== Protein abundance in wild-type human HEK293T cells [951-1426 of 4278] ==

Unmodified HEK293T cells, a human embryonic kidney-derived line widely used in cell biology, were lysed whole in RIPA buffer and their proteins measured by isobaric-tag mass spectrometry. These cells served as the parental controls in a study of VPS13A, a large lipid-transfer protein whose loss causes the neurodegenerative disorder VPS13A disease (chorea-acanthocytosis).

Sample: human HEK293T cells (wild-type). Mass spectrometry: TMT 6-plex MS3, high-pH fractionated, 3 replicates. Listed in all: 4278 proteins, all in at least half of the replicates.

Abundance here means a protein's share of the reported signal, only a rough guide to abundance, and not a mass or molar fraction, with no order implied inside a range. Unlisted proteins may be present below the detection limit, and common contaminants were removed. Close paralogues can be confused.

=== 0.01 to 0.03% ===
AAMP Angio-associated migratory cell protein
AASDHPPT L-aminoadipate-semialdehyde dehydrogenase-phosphopantetheinyl transferase
ABCD3 ATP-binding cassette sub-family D member 3
ACACA Acetyl-CoA carboxylase 1
ACADM Medium-chain specific acyl-CoA dehydrogenase, mitochondrial
ACBD3 Golgi resident protein GCP60
ACO1 Cytoplasmic aconitate hydratase
ACOT7 Cytosolic acyl coenzyme A thioester hydrolase
ACP1 Low molecular weight phosphotyrosine protein phosphatase
ACTR3 Actin-related protein 3
ADK Adenosine kinase
ADNP Activity-dependent neuroprotector homeobox protein
ADSS2 Adenylosuccinate synthetase isozyme 2
AGPS Alkyldihydroxyacetonephosphate synthase, peroxisomal
AIP AH receptor-interacting protein
AK1 Adenylate kinase isoenzyme 1
AK4 Adenylate kinase 4, mitochondrial
AKAP1 A-kinase anchor protein 1, mitochondrial
ALDH1B1 Aldehyde dehydrogenase X, mitochondrial
ALKBH5 RNA demethylase ALKBH5
ANLN Anillin
ANP32B Acidic leucine-rich nuclear phosphoprotein 32 family member B
ANXA7 Annexin A7
AP1B1 AP-1 complex subunit beta-1
AP1G1 AP-1 complex subunit gamma-1
AP1M1 AP-1 complex subunit mu-1
AP3M1 AP-3 complex subunit mu-1
APMAP Adipocyte plasma membrane-associated protein
APRT Adenine phosphoribosyltransferase
ARHGAP17 Rho GTPase-activating protein 17
ARPC3 Actin-related protein 2/3 complex subunit 3
ASPH Aspartyl/asparaginyl beta-hydroxylase
ATAD2 ATPase family AAA domain-containing protein 2
ATAD3A ATPase family AAA domain-containing protein 3A
ATL3 Atlastin-3
ATOX1 Copper transport protein ATOX1
ATP5IF1 ATPase inhibitor, mitochondrial
ATP5PB ATP synthase peripheral stalk subunit b, mitochondrial
ATP5PF ATP synthase peripheral stalk subunit F6, mitochondrial
ATXN2 Ataxin-2
BAG6 Large proline-rich protein BAG6
BAZ1B Tyrosine-protein kinase BAZ1B
BLVRA Biliverdin reductase A
BOD1L1 Biorientation of chromosomes in cell division protein 1-like 1
BOP1 Ribosome biogenesis protein BOP1
BPTF Nucleosome-remodeling factor subunit BPTF
BRD4 Bromodomain-containing protein 4
BYSL Bystin
BZW2 eIF5-mimic protein 1
CAB39 Calcium-binding protein 39
CAPN1 Calpain-1 catalytic subunit
CAPZA1 F-actin-capping protein subunit alpha-1
CAPZB F-actin-capping protein subunit beta
CARS1 Cysteine--tRNA ligase, cytoplasmic
CAT Catalase
CBS Cystathionine beta-synthase-like protein
CBX5 Chromobox protein homolog 5
CC2D1A Coiled-coil and C2 domain-containing protein 1A
CCDC47 PAT complex subunit CCDC47
CDC123 Translation initiation factor eIF2 assembly protein
CDC27 Cell division cycle protein 27 homolog
CDC45 Cell division control protein 45 homolog
CDC73 Parafibromin
CDK2 Cyclin-dependent kinase 2
CDV3 Protein CDV3 homolog
CEP170 Centrosomal protein of 170 kDa
CHAMP1 Chromosome alignment-maintaining phosphoprotein 1
CHCHD3 MICOS complex subunit MIC19
CHD8 Chromodomain-helicase-DNA-binding protein 8
CHMP4B Charged multivesicular body protein 4b
CHTOP Chromatin target of PRMT1 protein
CLASP2 CLIP-associating protein 2
CLINT1 Clathrin interactor 1
CLNS1A Methylosome subunit pICln
CLPB Mitochondrial disaggregase
CLTB Clathrin light chain B
CLUH Clustered mitochondria protein homolog
CNP 2',3'-cyclic-nucleotide 3'-phosphodiesterase
COMT Catechol O-methyltransferase
COPS3 COP9 signalosome complex subunit 3
COPS5 COP9 signalosome complex subunit 5
CPNE1 Copine-1
CRKL Crk-like protein
CRNKL1 Crooked neck-like protein 1
CRYZ Quinone oxidoreductase
CSK Tyrosine-protein kinase CSK
CSNK1A1 Casein kinase I isoform alpha
CSTF2 Cleavage stimulation factor subunit 2
CSTF3 Cleavage stimulation factor subunit 3
CTNND1 Catenin delta-1
CWF19L1 CWF19-like protein 1
CYB5R3 NADH-cytochrome b5 reductase 3
CYFIP1 Cytoplasmic FMR1-interacting protein 1
DAP3 Small ribosomal subunit protein mS29
DAZAP1 DAZ-associated protein 1
DBI Acyl-CoA-binding protein
DBN1 Drebrin
DBNL Drebrin-like protein
DCP1A mRNA-decapping enzyme 1A
DDOST Dolichyl-diphosphooligosaccharide--protein glycosyltransferase 48 kDa subunit
DDX20 Probable ATP-dependent RNA helicase DDX20
DDX23 Probable ATP-dependent RNA helicase DDX23
DDX27 Probable ATP-dependent RNA helicase DDX27
DDX39A ATP-dependent RNA helicase DDX39A
DDX47 Probable ATP-dependent RNA helicase DDX47
DDX52 Probable ATP-dependent RNA helicase DDX52
DDX54 ATP-dependent RNA helicase DDX54
DHFR Dihydrofolate reductase
DHX37 Probable ATP-dependent RNA helicase DHX37
DIMT1 Dimethyladenosine transferase
DKC1 H/ACA ribonucleoprotein complex subunit DKC1
DNAAF5 Dynein axonemal assembly factor 5
DNAJB1 DnaJ homolog subfamily B member 1
DPYSL5 Dihydropyrimidinase-related protein 5
DYNLL1 Dynein light chain 1, cytoplasmic
ECH1 Delta(3,5)-Delta(2,4)-dienoyl-CoA isomerase, mitochondrial
EDC4 Enhancer of mRNA-decapping protein 4
EIF1B Eukaryotic translation initiation factor 1b
EIF3J Eukaryotic translation initiation factor 3 subunit J
ELAC2 Zinc phosphodiesterase ELAC protein 2
ELOB Elongin-B
ELOC Elongin-C
EMC1 ER membrane protein complex subunit 1
EMD Emerin
EML4 Echinoderm microtubule-associated protein-like 4
EPB41 Protein 4.1
ERO1A ERO1-like protein alpha
ERP44 Endoplasmic reticulum resident protein 44
ESYT1 Extended synaptotagmin-1
FABP5 Fatty acid-binding protein 5
FAM98B Protein FAM98B
FAR1 Fatty acyl-CoA reductase 1
FAU Ubiquitin-like FUBI-ribosomal protein eS30 fusion protein
FHL1 Four and a half LIM domains protein 1
FIP1L1 Pre-mRNA 3'-end-processing factor FIP1
FKBP10 Peptidyl-prolyl cis-trans isomerase FKBP10
FKBP5 Peptidyl-prolyl cis-trans isomerase FKBP5
FKBP8 Peptidyl-prolyl cis-trans isomerase FKBP8
FLII Protein flightless-1 homolog
FMR1 Fragile X messenger ribonucleoprotein 1
FTSJ3 pre-rRNA 2'-O-ribose RNA methyltransferase FTSJ3
FXR1 RNA-binding protein FXR1
G3BP2 Ras GTPase-activating protein-binding protein 2
G6PD Glucose-6-phosphate 1-dehydrogenase
GABARAPL2 Gamma-aminobutyric acid receptor-associated protein-like 2
GAPVD1 GTPase-activating protein and VPS9 domain-containing protein 1
GATAD2A Transcriptional repressor p66-alpha
GBF1 Golgi-specific brefeldin A-resistance guanine nucleotide exchange factor 1
GDI1 Rab GDP dissociation inhibitor alpha
GEMIN4 Gem-associated protein 4
GET3 ATPase GET3
GIGYF2 GRB10-interacting GYF protein 2
GINS3 DNA replication complex GINS protein PSF3
GINS4 DNA replication complex GINS protein SLD5
GLMN Glomulin
GLS Glutaminase kidney isoform, mitochondrial
GNB1 Guanine nucleotide-binding protein G(I)/G(S)/G(T) subunit beta-1
GNL2 Nucleolar GTP-binding protein 2
GNL3L Guanine nucleotide-binding protein-like 3-like protein
GOLGB1 Golgin subfamily B member 1
GOLIM4 Golgi integral membrane protein 4
GORASP2 Golgi reassembly-stacking protein 2
GPATCH4 G patch domain-containing protein 4
GRWD1 Glutamate-rich WD repeat-containing protein 1
GTF2F1 General transcription factor IIF subunit 1
GTF3C3 General transcription factor 3C polypeptide 3
GTPBP10 GTP-binding protein 10
GYS1 Glycogen [starch] synthase, muscle
H2AC25 Histone H2A type 3
HACD3 Very-long-chain (3R)-3-hydroxyacyl-CoA dehydratase 3
HADH Hydroxyacyl-coenzyme A dehydrogenase, mitochondrial
HCCS Holocytochrome c-type synthase
HDAC1 Histone deacetylase 1
HDAC2 Histone deacetylase 2
HEATR3 HEAT repeat-containing protein 3
HINT1 Adenosine 5'-monophosphoramidase HINT1
HLTF Helicase-like transcription factor
HM13 Signal peptide peptidase
HMBS Porphobilinogen deaminase
HMGA2 High mobility group protein HMGI-C
HMGN1 Non-histone chromosomal protein HMG-14
HMGN5 High mobility group nucleosome-binding domain-containing protein 5
HNRNPLL Heterogeneous nuclear ribonucleoprotein L-like
HRAS GTPase HRas
HSD17B12 Very-long-chain 3-oxoacyl-CoA reductase
IDH2 Isocitrate dehydrogenase [NADP], mitochondrial
IDH3A Isocitrate dehydrogenase [NAD] subunit alpha, mitochondrial
IDI1 Isopentenyl-diphosphate Delta-isomerase 1
IGF2R Cation-independent mannose-6-phosphate receptor
IK Protein Red
ILKAP Integrin-linked kinase-associated serine/threonine phosphatase 2C
IPO9 Importin-9
ISOC1 Isochorismatase domain-containing protein 1
ITGB1 Integrin beta-1
ITPA Inosine triphosphate pyrophosphatase
KDM1A Lysine-specific histone demethylase 1A
KDM3B Lysine-specific demethylase 3B
KLC2 Kinesin light chain 2
KPNA3 Importin subunit alpha-4
KPNA6 Importin subunit alpha-7
KRR1 KRR1 small subunit processome component homolog
KYAT3 Kynurenine--oxoglutarate transaminase 3
LASP1 LIM and SH3 domain protein 1
LIG1 DNA ligase 1
LIMA1 LIM domain and actin-binding protein 1
LRPAP1 Alpha-2-macroglobulin receptor-associated protein
LRRC47 Leucine-rich repeat-containing protein 47
LSM7 U6 snRNA-associated Sm-like protein LSm7
LTV1 Protein LTV1 homolog
LZTFL1 Leucine zipper transcription factor-like protein 1
MACROH2A1 Core histone macro-H2A.1
MAP2K2 Dual specificity mitogen-activated protein kinase kinase 2
MAPK1 Mitogen-activated protein kinase 1
MBD3 Methyl-CpG-binding domain protein 3
MCCC2 Methylcrotonoyl-CoA carboxylase beta chain, mitochondrial
METAP2 Methionine aminopeptidase 2
MIA3 Transport and Golgi organization protein 1 homolog
MICALL1 MICAL-like protein 1
MOGS Mannosyl-oligosaccharide glucosidase
MORF4L2 Mortality factor 4-like protein 2
MPI Mannose-6-phosphate isomerase
MRPL27 Large ribosomal subunit protein bL27m
MRPL3 Large ribosomal subunit protein uL3m
MRPL37 Large ribosomal subunit protein mL37
MRPL39 Large ribosomal subunit protein mL39
MRPL40 Large ribosomal subunit protein mL40
MRPL47 Large ribosomal subunit protein uL29m
MRPS11 Small ribosomal subunit protein uS11m
MRPS22 Small ribosomal subunit protein mS22
MRPS27 Small ribosomal subunit protein mS27
MRPS7 Small ribosomal subunit protein uS7m
MSN Moesin
MTA1 Metastasis-associated protein MTA1
MTHFD2 Bifunctional methylenetetrahydrofolate dehydrogenase/cyclohydrolase, mitochondrial
MYCBP2 E3 ubiquitin-protein ligase MYCBP2
NAE1 NEDD8-activating enzyme E1 regulatory subunit
NANS N-acetylneuraminate-9-phosphate synthase
NAP1L4 Nucleosome assembly protein 1-like 4
NAXE NAD(P)H-hydrate epimerase
NCAPD3 Condensin-2 complex subunit D3
NCAPH Condensin complex subunit 2
NCKAP1 Nck-associated protein 1
NDUFA4 Cytochrome c oxidase subunit NDUFA4
NDUFA5 NADH dehydrogenase [ubiquinone] 1 alpha subcomplex subunit 5
NDUFB11 NADH dehydrogenase [ubiquinone] 1 beta subcomplex subunit 11, mitochondrial
NDUFS2 NADH dehydrogenase [ubiquinone] iron-sulfur protein 2, mitochondrial
NDUFS3 NADH dehydrogenase [ubiquinone] iron-sulfur protein 3, mitochondrial
NEFM Neurofilament medium polypeptide
NEK9 Serine/threonine-protein kinase Nek9
NHP2 H/ACA ribonucleoprotein complex subunit 2
NIFK MKI67 FHA domain-interacting nucleolar phosphoprotein
NIPSNAP2 Protein NipSnap homolog 2
NIT2 Omega-amidase NIT2
NLN Neurolysin, mitochondrial
NOL11 Nucleolar protein 11
NOP14 Nucleolar protein 14
NOSIP Nitric oxide synthase-interacting protein
NT5DC1 5'-nucleotidase domain-containing protein 1
NUCB2 Nucleobindin-2
NUFIP2 FMR1-interacting protein NUFIP2
NUP107 Nuclear pore complex protein Nup107
NUP160 Nuclear pore complex protein Nup160
NUTF2 Nuclear transport factor 2
NVL Nuclear valosin-containing protein-like
NXF1 Nuclear RNA export factor 1
ORC3 Origin recognition complex subunit 3
OTUB1 Ubiquitin thioesterase OTUB1
PACSIN2 Protein kinase C and casein kinase substrate in neurons protein 2
PAPSS1 Bifunctional 3'-phosphoadenosine 5'-phosphosulfate synthase 1
PBK Lymphokine-activated killer T-cell-originated protein kinase
PDAP1 28 kDa heat- and acid-stable phosphoprotein
PDE12 2',5'-phosphodiesterase 12
PDHA1 Pyruvate dehydrogenase E1 component subunit alpha, somatic form, mitochondrial
PDLIM5 PDZ and LIM domain protein 5
PFDN6 Prefoldin subunit 6
PFKL ATP-dependent 6-phosphofructokinase, liver type
PFKP ATP-dependent 6-phosphofructokinase, platelet type
PGM2 Phosphopentomutase
PGM3 Phosphoacetylglucosamine mutase
PGP Glycerol-3-phosphate phosphatase
PHF3 PHD finger protein 3
PHPT1 14 kDa phosphohistidine phosphatase
PIN1 Peptidyl-prolyl cis-trans isomerase NIMA-interacting 1
PIN4 Peptidyl-prolyl cis-trans isomerase NIMA-interacting 4
PLAA Phospholipase A-2-activating protein
PLIN3 Perilipin-3
PMPCA Mitochondrial-processing peptidase subunit alpha
PMPCB Mitochondrial-processing peptidase subunit beta
POLD2 DNA polymerase delta subunit 2
POLR1A DNA-directed RNA polymerase I subunit RPA1
POLR2E DNA-directed RNA polymerases I, II, and III subunit RPABC1
POP1 Ribonucleases P/MRP protein subunit POP1
PPAT Amidophosphoribosyltransferase
PPIG Peptidyl-prolyl cis-trans isomerase G
PPME1 Protein phosphatase methylesterase 1
PPP2R2A Serine/threonine-protein phosphatase 2A 55 kDa regulatory subunit B alpha isoform
PPP4R3A Serine/threonine-protein phosphatase 4 regulatory subunit 3A
PRC1 Protein regulator of cytokinesis 1
PRCC Proline-rich protein PRCC
PRKACA cAMP-dependent protein kinase catalytic subunit alpha
PRMT3 Protein arginine N-methyltransferase 3
PRPF3 U4/U6 small nuclear ribonucleoprotein Prp3
PRPF4 U4/U6 small nuclear ribonucleoprotein Prp4
PRPSAP1 Phosphoribosyl pyrophosphate synthase-associated protein 1
PSMA2 Proteasome subunit alpha type-2
PSMA3 Proteasome subunit alpha type-3
PSMA5 Proteasome subunit alpha type-5
PSMA6 Proteasome subunit alpha type-6
PSMB6 Proteasome subunit beta type-6
PSMD14 26S proteasome non-ATPase regulatory subunit 14
PSME1 Proteasome activator complex subunit 1
PTPA Serine/threonine-protein phosphatase 2A activator
PTPN11 Tyrosine-protein phosphatase non-receptor type 11
PUM1 Pumilio homolog 1
PUS7 Pseudouridylate synthase 7 homolog
PYGB Glycogen phosphorylase, brain form
QKI KH domain-containing RNA-binding protein QKI
QRICH1 Transcriptional regulator QRICH1
RAB10 Ras-related protein Rab-10
RAB14 Ras-related protein Rab-14
RAB2A Ras-related protein Rab-2A
RADX RPA-related protein RADX
RAE1 mRNA export factor RAE1
RAP1GDS1 Rap1 GTPase-GDP dissociation stimulator 1
RBM10 RNA-binding protein 10
RBM15 RNA-binding protein 15
RBM33 RNA-binding protein 33
RBM4 RNA-binding protein 4
RBM8A RNA-binding protein 8A
RCN1 Reticulocalbin-1
REXO4 RNA exonuclease 4
RFC4 Replication factor C subunit 4
RHEB GTP-binding protein Rheb
RIDA 2-iminobutanoate/2-iminopropanoate deaminase
RIOX2 Ribosomal oxygenase 2
RNASEH2A Ribonuclease H2 subunit A
RNF20 E3 ubiquitin-protein ligase BRE1A
RNH1 Ribonuclease inhibitor
RNMT mRNA cap guanine-N(7) methyltransferase
RPL36 Large ribosomal subunit protein eL36
RPS21 Small ribosomal subunit protein eS21
RPS27 Small ribosomal subunit protein eS27
RPS28 Small ribosomal subunit protein eS28
RPS6KA3 Ribosomal protein S6 kinase alpha-3
RRM2 Ribonucleoside-diphosphate reductase subunit M2
RRP9 U3 small nucleolar RNA-interacting protein 2
RRS1 Ribosome biogenesis regulatory protein homolog
SACM1L Phosphatidylinositol-3-phosphatase SAC1
SAFB2 Scaffold attachment factor B2
SAMHD1 Deoxynucleoside triphosphate triphosphohydrolase SAMHD1
SAP18 Histone deacetylase complex subunit SAP18
SART1 U4/U6.U5 tri-snRNP-associated protein 1
SBDS Ribosome maturation protein SBDS
SCAF11 Protein SCAF11
SCML2 Sex comb on midleg-like protein 2
SDAD1 Protein SDA1 homolog
SEC61A1 Protein transport protein Sec61 subunit alpha isoform 1
SEC63 Translocation protein SEC63 homolog
SEPTIN9 Septin-9
SF1 Splicing factor 1
SF3A2 Splicing factor 3A subunit 2
SF3B5 Splicing factor 3B subunit 5
SFXN1 Sideroflexin-1
SGTA Small glutamine-rich tetratricopeptide repeat-containing protein alpha
SH3BGRL Adapter SH3BGRL
SH3GL1 Endophilin-A2
SIN3A Paired amphipathic helix protein Sin3a
SKIC8 Superkiller complex protein 8
SLC16A1 Monocarboxylate transporter 1
SLC25A11 Mitochondrial 2-oxoglutarate/malate carrier protein
SLC4A1AP Kanadaptin
SLTM SAFB-like transcription modulator
SMARCE1 SWI/SNF-related matrix-associated actin-dependent regulator of chromatin subfamily E member 1
SMN1 Survival motor neuron protein
SMNDC1 Survival of motor neuron-related-splicing factor 30
SNRPA U1 small nuclear ribonucleoprotein A
SNRPB Small nuclear ribonucleoprotein-associated proteins B and B'
SNRPB2 U2 small nuclear ribonucleoprotein B''
SNRPD3 Small nuclear ribonucleoprotein Sm D3
SNRPE Small nuclear ribonucleoprotein E
SNU13 NHP2-like protein 1
SNX12 Sorting nexin-12
SNX3 Sorting nexin-3
SNX5 Sorting nexin-5
SON Protein SON
SPAG9 C-Jun-amino-terminal kinase-interacting protein 4
SPART Spartin
SPCS2 Signal peptidase complex subunit 2
SRPK1 SRSF protein kinase 1
SRSF6 Serine/arginine-rich splicing factor 6
SSBP1 Single-stranded DNA-binding protein, mitochondrial
SSR1 Translocon-associated protein subunit alpha
SSR4 Translocon-associated protein subunit delta
STK26 Serine/threonine-protein kinase 26
STRBP Spermatid perinuclear RNA-binding protein
STXBP3 Syntaxin-binding protein 3
SUCLA2 Succinate--CoA ligase [ADP-forming] subunit beta, mitochondrial
SUCLG1 Succinate--CoA ligase [ADP/GDP-forming] subunit alpha, mitochondrial
SUCLG2 Succinate--CoA ligase [GDP-forming] subunit beta, mitochondrial
SUMO4 Small ubiquitin-related modifier 4
TARDBP TAR DNA-binding protein 43
TARS2 Threonine--tRNA ligase, mitochondrial
TBC1D4 TBC1 domain family member 4
TBCE Tubulin-specific chaperone E
TCEA1 Transcription elongation factor A protein 1
TELO2 Telomere length regulation protein TEL2 homolog
TEX10 Testis-expressed protein 10
TFG Protein TFG
TIMM50 Mitochondrial import inner membrane translocase subunit TIM50
TJP1 Tight junction protein 1
TLE3 Transducin-like enhancer protein 3
TMA16 Translation machinery-associated protein 16
TMA7 Translation machinery-associated protein 7
TMED9 Transmembrane emp24 domain-containing protein 9
TNPO3 Transportin-3
TOMM34 Mitochondrial import receptor subunit TOM34
TOMM40 Mitochondrial import receptor subunit TOM40 homolog
TOP2B DNA topoisomerase 2-beta
TOR1AIP1 Torsin-1A-interacting protein 1
TP53 Cellular tumor antigen p53
TPD52 Tumor protein D52
TPD52L2 Tumor protein D54
TRIP13 Pachytene checkpoint protein 2 homolog
TRMT1L tRNA (guanine(27)-N(2))-dimethyltransferase
TSFM Elongation factor Ts, mitochondrial
TSN Translin
TSNAX Translin-associated protein X
TSR1 Pre-rRNA-processing protein TSR1 homolog
TTC1 Tetratricopeptide repeat protein 1
TTC4 Tetratricopeptide repeat protein 4
TUBA4A Tubulin alpha-4A chain
TWF2 Twinfilin-2
TXNDC12 Thioredoxin domain-containing protein 12
TXNDC17 Thioredoxin domain-containing protein 17
TXNRD1 Thioredoxin reductase 1, cytoplasmic
UAP1 UDP-N-acetylhexosamine pyrophosphorylase
UBA52 Ubiquitin-ribosomal protein eL40 fusion protein
UBAP2 Ubiquitin-associated protein 2
UBE2C Ubiquitin-conjugating enzyme E2 C
UBQLN1 Ubiquilin-1
UBR5 E3 ubiquitin-protein ligase UBR5
UCHL3 Ubiquitin carboxyl-terminal hydrolase isozyme L3
UCHL5 Ubiquitin carboxyl-terminal hydrolase isozyme L5
UCK2 Uridine-cytidine kinase 2
UGP2 UTP--glucose-1-phosphate uridylyltransferase
UHRF1 E3 ubiquitin-protein ligase UHRF1
UPF3B Regulator of nonsense transcripts 3B
UQCRC1 Cytochrome b-c1 complex subunit 1, mitochondrial
URB1 Nucleolar pre-ribosomal-associated protein 1
USP10 Ubiquitin carboxyl-terminal hydrolase 10
UTP11 Probable U3 small nucleolar RNA-associated protein 11
UTP20 Small subunit processome component 20 homolog
UTP25 U3 small nucleolar RNA-associated protein 25 homolog
UTRN Utrophin
VAPB Vesicle-associated membrane protein-associated protein B/C
VPS4A Vacuolar protein sorting-associated protein 4A
WDHD1 WD repeat and HMG-box DNA-binding protein 1
WDR3 WD repeat-containing protein 3
WDR33 pre-mRNA 3' end processing protein WDR33
WDR36 WD repeat-containing protein 36
WDR43 WD repeat-containing protein 43
WDR5 WD repeat-containing protein 5
WDR77 Methylosome protein WDR77
WDR82 WD repeat-containing protein 82
XPOT Exportin-T
YBX3 Y-box-binding protein 3
YME1L1 ATP-dependent zinc metalloprotease YME1L1
YTHDC2 3'-5' RNA helicase YTHDC2
ZC3H11A Zinc finger CCCH domain-containing protein 11A
ZC3H14 Zinc finger CCCH domain-containing protein 14
ZC3HAV1 Zinc finger CCCH-type antiviral protein 1
ZNF326 DBIRD complex subunit ZNF326
ZNF598 E3 ubiquitin-protein ligase ZNF598
ZPR1 Zinc finger protein ZPR1
ZRANB2 Zinc finger Ran-binding domain-containing protein 2
ZW10 Centromere/kinetochore protein zw10 homolog